Arabidopsis thaliana Protein MANNAN SYNTHESIS-RELATED 1 (MSR1) [Q9LU40]

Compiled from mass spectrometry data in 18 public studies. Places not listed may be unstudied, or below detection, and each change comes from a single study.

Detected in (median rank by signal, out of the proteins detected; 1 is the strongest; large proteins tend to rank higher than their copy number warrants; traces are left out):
- leaf trichomes; no. 300 of 940 (1 study)
- leaf; no. 1700 of 4300 (1 study)
- root; no. 2200 of 6600 (5 studies, 760 to 3300)
- seedling; no. 2000 of 5000 (7 studies, 1800 to 3600)
- shoot; no. 2600 of 4400 (3 studies, 2200 to 3400)
- whole plant; no. 4300 of 7700 (2 studies, 3200 to 5500)

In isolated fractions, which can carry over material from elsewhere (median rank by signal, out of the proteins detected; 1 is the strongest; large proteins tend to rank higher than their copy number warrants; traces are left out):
- root, plasma membrane; no. 600 of 4800 (1 study)

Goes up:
- seeds of Arabidopsis thaliana accession Col-0; imbibed (48 h) vs after-ripened seeds, monosomal fraction: 3.1× (n=3)
- seeds of Arabidopsis thaliana accession Col-0; imbibed (48 h) vs freshly harvested seeds, polysomal fraction: 5.9× (n=3)

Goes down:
- seeds of Arabidopsis thaliana accession Cvi-0 vs seeds of Arabidopsis thaliana accession Col-0; Cvi-0 vs Col-0, imbibed seeds, monosomal fraction: 2.7× (n=3)
- seeds of Arabidopsis thaliana accession Cvi-0 vs seeds of Arabidopsis thaliana accession Col-0; Cvi-0 vs Col-0, imbibed seeds, polysomal fraction: 6.1× (n=3)
- whole seedlings of Arabidopsis thaliana Col-0 grown 3 days in the dark; 24 h white light vs 0 h (etiolated): 1.7× (n=3)
- whole seedlings of Arabidopsis thaliana Col-0 grown 3 days in the dark; 72 h white light vs 0 h (etiolated): 2.2× (n=3)
- whole seedlings of Arabidopsis thaliana Col-0 grown 3 days in the dark; 96 h white light vs 0 h (etiolated): 2.6× (n=3)
- 12-day-old Arabidopsis thaliana seedlings; snap33-1 mutant vs wild type: 1.7× (n=3)
- Arabidopsis thaliana Col-0 plants; carbon starvation vs control with carbon: 1.5× (n=4)

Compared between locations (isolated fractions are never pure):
- Arabidopsis thaliana; purified trichomes vs trichome-depleted leaf: quantified only in Purified trichomes (n=4)